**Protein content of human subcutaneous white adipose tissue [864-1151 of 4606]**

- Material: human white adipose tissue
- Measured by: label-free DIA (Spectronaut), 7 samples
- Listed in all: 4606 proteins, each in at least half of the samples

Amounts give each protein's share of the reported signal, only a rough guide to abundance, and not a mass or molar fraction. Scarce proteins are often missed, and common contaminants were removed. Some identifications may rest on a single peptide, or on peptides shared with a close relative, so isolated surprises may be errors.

- PPP3CA, Protein phosphatase 3 catalytic subunit alpha — 0.012%
- RAP2A, Ras-related protein Rap-2a — 0.012%
- RBP4, Retinol-binding protein 4 — 0.012%
- CNP, 2',3'-cyclic-nucleotide 3'-phosphodiesterase — 0.012%
- DIAPH2, Protein diaphanous homolog 2 — 0.012%
- NDUFV2, NADH dehydrogenase [ubiquinone] flavoprotein 2, mitochondrial — 0.012%
- ARF3/ARF1, ADP-ribosylation factor 3 — 0.012%
- SERPINB6, Serpin B6 — 0.012%
- CTSB, Cathepsin B — 0.012%
- NSF, Vesicle-fusing ATPase — 0.012%
- GPD2, Glycerol-3-phosphate dehydrogenase, mitochondrial — 0.012%
- PLSCR4, Phospholipid scramblase 4 — 0.012%
- PLG, Plasminogen — 0.012%
- CSRP1, Cysteine and glycine-rich protein 1 — 0.012%
- DCTN2, Dynactin subunit 2 — 0.012%
- MAVS, Mitochondrial antiviral-signaling protein — 0.012%
- POLR2A, DNA-directed RNA polymerase II subunit RPB1 — 0.012%
- RPL23A, Large ribosomal subunit protein uL23 — 0.012%
- FAM162A, Protein FAM162A — 0.012%
- NDUFS8, NADH dehydrogenase [ubiquinone] iron-sulfur protein 8, mitochondrial — 0.012%
- MYH10, Myosin-10 — 0.012%
- PPP1R7, Protein phosphatase 1 regulatory subunit 7 — 0.012%
- SLC25A12, Electrogenic aspartate/glutamate antiporter SLC25A12, mitochondrial — 0.012%
- DSTN, Destrin — 0.012%
- UBXN1, UBX domain-containing protein 1 — 0.012%
- ENSG00000276612, ENSG00000276612 readthrough, Utp12 domain-containing protein — 0.012%
- NDUFS2, NADH dehydrogenase [ubiquinone] iron-sulfur protein 2, mitochondrial — 0.012%
- SRSF1, Serine/arginine-rich splicing factor 1 — 0.012%
- ACTR2, Actin-related protein 2 — 0.012%
- HSPA2, Heat shock-related 70 kDa protein 2 — 0.012%
- IPO5, Importin-5 — 0.011%
- EIF3F, Eukaryotic translation initiation factor 3 subunit F — 0.011%
- FLOT2, Flotillin-2 — 0.011%
- VDAC3, Non-selective voltage-gated ion channel VDAC3 — 0.011%
- RAB1A, Ras-related protein Rab-1A — 0.011%
- RPL10, Large ribosomal subunit protein uL16 — 0.011%
- CMA1, Chymase — 0.011%
- TM7SF2, Delta(14)-sterol reductase TM7SF2 — 0.011%
- UBXN7, UBX domain-containing protein 7 — 0.011%
- PGLS, 6-phosphogluconolactonase — 0.011%
- RAB6A, Ras-related protein Rab-6A — 0.011%
- SLC29A1, Equilibrative nucleoside transporter 1 — 0.011%
- PSMB4, Proteasome subunit beta type-4 — 0.011%
- GYPC, Glycophorin-C — 0.011%
- PSMD1, 26S proteasome non-ATPase regulatory subunit 1 — 0.011%
- PLIN3, Perilipin-3 — 0.011%
- TMSB10, Thymosin beta-10 — 0.011%
- EMD, Emerin — 0.011%
- HNMT, Histamine N-methyltransferase — 0.011%
- CD59, CD59 glycoprotein — 0.011%
- MAPRE3, Microtubule-associated protein RP/EB family member 3 — 0.011%
- SKP1, S-phase kinase-associated protein 1 — 0.011%
- RPL4, Large ribosomal subunit protein uL4 — 0.011%
- TUBB3, Tubulin beta-3 chain — 0.011%
- DYNC2H1, Cytoplasmic dynein 2 heavy chain 1 — 0.011%
- GPS1, COP9 signalosome complex subunit 1 — 0.011%
- DSTYK, Dual serine/threonine and tyrosine protein kinase — 0.011%
- ENSEMBL:ENSBTAP00000007350, taurus) similar to Complement C4-A precursor — 0.011%
- HLA-DRB1, HLA class II histocompatibility antigen, DRB1 beta chain — 0.011%
- CYB5R1, NADH-cytochrome b5 reductase 1 — 0.011%
- PLPBP, Pyridoxal phosphate homeostasis protein — 0.011%
- GLYAT, Glycine N-acyltransferase — 0.011%
- TUBB1, Tubulin beta-1 chain — 0.011%
- SURF4, Surfeit locus protein 4 — 0.011%
- PDIA4, Protein disulfide-isomerase A4 — 0.011%
- SCRN2, Secernin-2 — 0.011%
- CYB5B, Cytochrome b5 type B — 0.011%
- NRAS, GTPase NRas — 0.011%
- OXCT1, Succinyl-CoA:3-ketoacid coenzyme A transferase 1, mitochondrial — 0.011%
- CZIB, CXXC motif containing zinc binding protein — 0.011%
- GYS1, Glycogen [starch] synthase, muscle — 0.011%
- PRKAR1A, cAMP-dependent protein kinase type I-alpha regulatory subunit — 0.011%
- TFG, Isoform of Q92734, Protein TFG — 0.011%
- KANK2, KN motif and ankyrin repeat domain-containing protein 2 — 0.011%
- MAN2B2, Epididymis-specific alpha-mannosidase — 0.011%
- GNS, N-acetylglucosamine-6-sulfatase — 0.011%
- ITGA6, Integrin alpha-6 — 0.011%
- HSD17B10, 3-hydroxyacyl-CoA dehydrogenase type-2 — 0.011%
- IGKC, Immunoglobulin kappa constant — 0.011%
- CSPG4, Chondroitin sulfate proteoglycan 4 — 0.011%
- RPL7, Large ribosomal subunit protein uL30 — 0.011%
- BST2, Bone marrow stromal antigen 2 — 0.011%
- CBR1, Carbonyl reductase [NADPH] 1 — 0.011%
- GSPT1, Eukaryotic peptide chain release factor GTP-binding subunit ERF3A — 0.011%
- HNRNPR, Heterogeneous nuclear ribonucleoprotein R — 0.011%
- CUL3, Cullin-3 — 0.011%
- SNRPD2, Small nuclear ribonucleoprotein Sm D2 — 0.011%
- DDI2, Protein DDI1 homolog 2 — 0.011%
- NDUFS7, NADH dehydrogenase [ubiquinone] iron-sulfur protein 7, mitochondrial — 0.011%
- DHRS7, Dehydrogenase/reductase SDR family member 7 — 0.011%
- PCCA, Propionyl-CoA carboxylase alpha chain, mitochondrial — 0.011%
- PNP, Purine nucleoside phosphorylase — 0.011%
- ITIH4, Inter-alpha-trypsin inhibitor heavy chain H4 — 0.011%
- COL5A1, Collagen alpha-1(V) chain — 0.011%
- HNRNPM, Heterogeneous nuclear ribonucleoprotein M — 0.011%
- CRYZ, Quinone oxidoreductase — 0.011%
- SSR4, Translocon-associated protein subunit delta — 0.011%
- PSMC3, 26S proteasome regulatory subunit 6A — 0.011%
- EIF2S2, Eukaryotic translation initiation factor 2 subunit 2 — 0.011%
- TMED5, Transmembrane emp24 domain-containing protein 5 — 0.011%
- EIF4G1, Eukaryotic translation initiation factor 4 gamma 1 — 0.011%
- PSMC6, 26S proteasome regulatory subunit 10B — 0.011%
- SYNM, Synemin — 0.011%
- DMTN, Dematin — 0.011%
- SFPQ, Splicing factor, proline- and glutamine-rich — 0.011%
- PCYT2, Ethanolamine-phosphate cytidylyltransferase — 0.011%
- RMDN1, Regulator of microtubule dynamics protein 1 — 0.011%
- IRF2BPL, Probable E3 ubiquitin-protein ligase IRF2BPL — 0.011%
- BCAM, Basal cell adhesion molecule — 0.011%
- TINAGL1, Tubulointerstitial nephritis antigen-like — 0.011%
- MPP1, 55 kDa erythrocyte membrane protein — 0.01%
- SUCLG1, Succinate--CoA ligase [ADP/GDP-forming] subunit alpha, mitochondrial — 0.01%
- PALMD, Palmdelphin — 0.01%
- MYH11, Myosin-11 — 0.01%
- IGKV3D-20, Immunoglobulin kappa variable 3D-20 — 0.01%
- PRKCD, Protein kinase C delta type — 0.01%
- H1-0, Histone H1.0 — 0.01%
- MTARC1, Mitochondrial amidoxime-reducing component 1 — 0.01%
- LAMTOR1, Ragulator complex protein LAMTOR1 — 0.01%
- SARS1, Serine--tRNA ligase, cytoplasmic — 0.01%
- PRKAG1, 5'-AMP-activated protein kinase subunit gamma-1 — 0.01%
- ACACB, Acetyl-CoA carboxylase 2 — 0.01%
- SNU13, Isoform of P55769, Ribonucloprotein — 0.01%
- NDUFB11, NADH dehydrogenase [ubiquinone] 1 beta subcomplex subunit 11, mitochondrial — 0.01%
- ACADSB, Short/branched chain specific acyl-CoA dehydrogenase, mitochondrial — 0.01%
- HDHD2, Haloacid dehalogenase-like hydrolase domain-containing protein 2 — 0.01%
- ELOB, Elongin-B — 0.01%
- MLEC, Malectin — 0.01%
- AP2B1, AP-2 complex subunit beta — 0.01%
- CD9, CD9 antigen — 0.01%
- TIMM9, Mitochondrial import inner membrane translocase subunit Tim9 — 0.01%
- PNPO, Pyridoxine-5'-phosphate oxidase — 0.01%
- ATAD3A, ATPase family AAA domain-containing protein 3A — 0.01%
- PCCB, Propionyl-CoA carboxylase beta chain, mitochondrial — 0.01%
- DYNLRB1, Dynein light chain roadblock-type 1 — 0.01%
- CDH5, Cadherin-5 — 0.01%
- PML, Protein PML — 0.01%
- H2AX, Histone H2AX — 0.01%
- DCAF8, DDB1- and CUL4-associated factor 8 — 0.01%
- RPL34, Large ribosomal subunit protein eL34 — 0.01%
- CORO1B, Coronin-1B — 0.01%
- NDUFB8, NADH dehydrogenase [ubiquinone] 1 beta subcomplex subunit 8, mitochondrial — 0.01%
- HLA-F, HLA class I histocompatibility antigen, alpha chain F — 0.01%
- LSS, Lanosterol synthase — 0.01%
- RAB21, Ras-related protein Rab-21 — 0.01%
- PGM2, Phosphopentomutase — 0.01%
- RPL30, Large ribosomal subunit protein eL30 — 0.01%
- NDUFA2, NADH dehydrogenase [ubiquinone] 1 alpha subcomplex subunit 2 — 0.01%
- PSMB5, Proteasome subunit beta type-5 — 0.01%
- NCALD, Neurocalcin-delta — 0.01%
- ACAD9, Complex I assembly factor ACAD9, mitochondrial — 0.0099%
- AKR7A2, Aflatoxin B1 aldehyde reductase member 2 — 0.0099%
- PSMB3, Proteasome subunit beta type-3 — 0.0099%
- MAT2A, S-adenosylmethionine synthase isoform type-2 — 0.0099%
- DNM2, Dynamin-2 — 0.0099%
- PRKACA, cAMP-dependent protein kinase catalytic subunit alpha — 0.0099%
- SLC19A3, Thiamine transporter 2 — 0.0099%
- SNX11, Sorting nexin-11 — 0.0099%
- TSN, Translin — 0.0099%
- VCAN, Versican core protein — 0.0098%
- CES2, Cocaine esterase — 0.0098%
- TXNDC17, Thioredoxin domain-containing protein 17 — 0.0098%
- CKAP4, Cytoskeleton-associated protein 4 — 0.0098%
- ARF6, ADP-ribosylation factor 6 — 0.0098%
- ACOT13, Acyl-coenzyme A thioesterase 13 — 0.0098%
- MMAB, Corrinoid adenosyltransferase MMAB — 0.0098%
- CD300LG, CMRF35-like molecule 9 — 0.0097%
- APOB, Apolipoprotein B-100 — 0.0097%
- RPL5, Large ribosomal subunit protein uL18 — 0.0097%
- WARS1, Tryptophan--tRNA ligase, cytoplasmic — 0.0097%
- PREB, Guanine nucleotide-exchange factor SEC12 — 0.0097%
- SDHC, Succinate dehydrogenase cytochrome b560 subunit, mitochondrial — 0.0097%
- PSMA2, Proteasome subunit alpha type-2 — 0.0097%
- ESD, S-formylglutathione hydrolase — 0.0097%
- HIBCH, 3-hydroxyisobutyryl-CoA hydrolase, mitochondrial — 0.0097%
- HEBP1, Heme-binding protein 1 — 0.0097%
- RIGI, Antiviral innate immune response receptor RIG-I — 0.0097%
- ENSG00000111780, Glutamyl-tRNA(Gln) amidotransferase subunit C, mitochondrial — 0.0097%
- AMBP, Protein AMBP — 0.0096%
- PTPN11, Tyrosine-protein phosphatase non-receptor type 11 — 0.0096%
- DDX5, Probable ATP-dependent RNA helicase DDX5 — 0.0096%
- ATP1A1, Sodium/potassium-transporting ATPase subunit alpha-1 — 0.0096%
- CARHSP1, Calcium-regulated heat-stable protein 1 — 0.0096%
- ECSIT, Evolutionarily conserved signaling intermediate in Toll pathway, mitochondrial — 0.0096%
- MAP1B, Microtubule-associated protein 1B — 0.0096%
- HMGB2, High mobility group protein B2 — 0.0096%
- PSME1, Proteasome activator complex subunit 1 — 0.0096%
- RCN1, Reticulocalbin-1 — 0.0096%
- PPP1R1A, Protein phosphatase 1 regulatory subunit 1A — 0.0096%
- COL14A1, Collagen alpha-1(XIV) chain — 0.0096%
- CAPG, Macrophage-capping protein — 0.0095%
- FASTKD2, FAST kinase domain-containing protein 2, mitochondrial — 0.0095%
- AARS1, Alanine--tRNA ligase, cytoplasmic — 0.0095%
- MATN2, Matrilin-2 — 0.0095%
- VPS29, Vacuolar protein sorting-associated protein 29 — 0.0095%
- FOLR2, Folate receptor beta — 0.0095%
- AKR1A1, Aldo-keto reductase family 1 member A1 — 0.0095%
- LYN, Tyrosine-protein kinase Lyn — 0.0094%
- HM13, Signal peptide peptidase — 0.0094%
- TOLLIP, Toll-interacting protein — 0.0094%
- CRIP2, Cysteine-rich protein 2 — 0.0094%
- PCBD2, Pterin-4-alpha-carbinolamine dehydratase 2 — 0.0094%
- ACSS3, Acyl-CoA synthetase short-chain family member 3, mitochondrial — 0.0094%
- BDH2, Dehydrogenase/reductase SDR family member 6 — 0.0094%
- AAMDC, Mth938 domain-containing protein — 0.0094%
- MMUT, Methylmalonyl-CoA mutase, mitochondrial — 0.0093%
- MAPRE1, Microtubule-associated protein RP/EB family member 1 — 0.0093%
- PYGM, Glycogen phosphorylase, muscle form — 0.0093%
- NQO2, Ribosyldihydronicotinamide dehydrogenase [quinone] — 0.0093%
- NOL3, Nucleolar protein 3 — 0.0093%
- RPN2, Dolichyl-diphosphooligosaccharide--protein glycosyltransferase subunit 2 — 0.0093%
- RABIF, Guanine nucleotide exchange factor MSS4 — 0.0092%
- UCHL1, Ubiquitin carboxyl-terminal hydrolase isozyme L1 — 0.0092%
- SLC25A20, Mitochondrial carnitine/acylcarnitine carrier protein — 0.0092%
- CD14, Monocyte differentiation antigen CD14 — 0.0092%
- FBLN1, Fibulin-1 — 0.0092%
- PEA15, Astrocytic phosphoprotein PEA-15 — 0.0092%
- RPS14, Small ribosomal subunit protein uS11 — 0.0092%
- DAG1, Dystroglycan 1 — 0.0092%
- KHSRP, Far upstream element-binding protein 2 — 0.0092%
- CLINT1, Clathrin interactor 1 — 0.0091%
- KANK4, KN motif and ankyrin repeat domain-containing protein 4 — 0.0091%
- EIF3B, Eukaryotic translation initiation factor 3 subunit B — 0.0091%
- COPE, Coatomer subunit epsilon — 0.0091%
- EPB41L1, Band 4.1-like protein 1 — 0.0091%
- NDUFA13, NADH dehydrogenase [ubiquinone] 1 alpha subcomplex subunit 13 — 0.0091%
- PFKL, ATP-dependent 6-phosphofructokinase, liver type — 0.0091%
- PDLIM5, PDZ and LIM domain protein 5 — 0.0091%
- PCK2, Phosphoenolpyruvate carboxykinase [GTP], mitochondrial — 0.0091%
- STEAP4, Metalloreductase STEAP4 — 0.0091%
- ERO1A, ERO1-like protein alpha — 0.0091%
- PON2, Serum paraoxonase/arylesterase 2 — 0.0091%
- UQCRQ, Cytochrome b-c1 complex subunit 8 — 0.0091%
- PSMD11, 26S proteasome non-ATPase regulatory subunit 11 — 0.009%
- ETFDH, Electron transfer flavoprotein-ubiquinone oxidoreductase, mitochondrial — 0.009%
- CKMT1A, Creatine kinase U-type, mitochondrial — 0.009%
- TK2, Thymidine kinase 2, mitochondrial — 0.009%
- CTSG, Cathepsin G — 0.009%
- DIDO1, Death-inducer obliterator 1 — 0.009%
- S100A11, Protein S100-A11 — 0.009%
- PURA, Transcriptional activator protein Pur-alpha — 0.0089%
- ABRACL, Costars family protein ABRACL — 0.0089%
- HNRNPDL, Heterogeneous nuclear ribonucleoprotein D-like — 0.0089%
- RPS7, Small ribosomal subunit protein eS7 — 0.0089%
- APEH, Acylamino-acid-releasing enzyme — 0.0089%
- PXDN, Peroxidasin homolog — 0.0089%
- MYADM, Myeloid-associated differentiation marker — 0.0089%
- NDUFB10, NADH dehydrogenase [ubiquinone] 1 beta subcomplex subunit 10 — 0.0089%
- SEPTIN9, Septin-9 — 0.0089%
- BCL2L13, Bcl-2-like protein 13 — 0.0089%
- EPDR1, Mammalian ependymin-related protein 1 — 0.0089%
- GPD1L, Glycerol-3-phosphate dehydrogenase 1-like protein — 0.0089%
- MGST2, Microsomal glutathione S-transferase 2 — 0.0089%
- RARS1, Arginine--tRNA ligase, cytoplasmic — 0.0089%
- TMEM256, Transmembrane protein 256 — 0.0089%
- VPS26A, Vacuolar protein sorting-associated protein 26A — 0.0089%
- RFTN1, Raftlin — 0.0088%
- CCT5, T-complex protein 1 subunit epsilon — 0.0088%
- EPPK1, Epiplakin — 0.0088%
- UBE2I, SUMO-conjugating enzyme UBC9 — 0.0088%
- EPB42, Protein 4.2 — 0.0088%
- PAK2, Serine/threonine-protein kinase PAK 2 — 0.0088%
- YWHAH, 14-3-3 protein eta — 0.0088%
- MYO1B, Unconventional myosin-Ib — 0.0088%
- ANK1, Ankyrin-1 — 0.0088%
- ITSN1, Intersectin-1 — 0.0088%
- CHMP2A, Charged multivesicular body protein 2a — 0.0088%
- GFUS, GDP-L-fucose synthase — 0.0087%
- AP2S1, AP-2 complex subunit sigma — 0.0087%
- NIT1, Deaminated glutathione amidase — 0.0087%
- PEPD, Xaa-Pro dipeptidase — 0.0087%
- SYNCRIP, Heterogeneous nuclear ribonucleoprotein Q — 0.0087%
- ATG101, Autophagy-related protein 101 — 0.0087%
- SHMT1, Serine hydroxymethyltransferase, cytosolic — 0.0087%
- TRAPPC3, Trafficking protein particle complex subunit 3 — 0.0087%
- VWA1, von Willebrand factor A domain-containing protein 1 — 0.0087%
- KIAA1217, Sickle tail protein homolog — 0.0087%
- RPL23, Large ribosomal subunit protein uL14 — 0.0087%
- NDUFA9, NADH dehydrogenase [ubiquinone] 1 alpha subcomplex subunit 9, mitochondrial — 0.0087%
- AP1B1, AP-1 complex subunit beta-1 — 0.0087%
- TMOD1, Tropomodulin-1 — 0.0087%
- CTNNA1, Catenin alpha-1 — 0.0086%
- SLC16A7, Monocarboxylate transporter 2 — 0.0086%
- PTGR1, Prostaglandin reductase 1 — 0.0086%
- LMCD1, LIM and cysteine-rich domains protein 1 — 0.0086%
- MATR3, Matrin-3 — 0.0086%
- PSMD6, 26S proteasome non-ATPase regulatory subunit 6 — 0.0086%
- APOOL, MICOS complex subunit MIC27 — 0.0086%